NARS2, Asparagine--tRNA ligase in Gallus gallus

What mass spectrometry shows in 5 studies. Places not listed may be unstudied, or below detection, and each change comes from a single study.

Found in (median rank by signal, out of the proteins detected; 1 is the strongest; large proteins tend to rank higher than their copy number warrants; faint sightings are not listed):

- midbrain  #2400 of 5800 (1 study)
- liver  #3300 of 5300 (1 study)
- chondrogenic micromass culture  #3600 of 5900 (1 study)
- brain  #4400 of 6300 (1 study)

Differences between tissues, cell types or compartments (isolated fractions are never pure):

- Gallus gallus embryo cells | migrasomes (trypsin) vs cell body | 1.7× higher (n=2)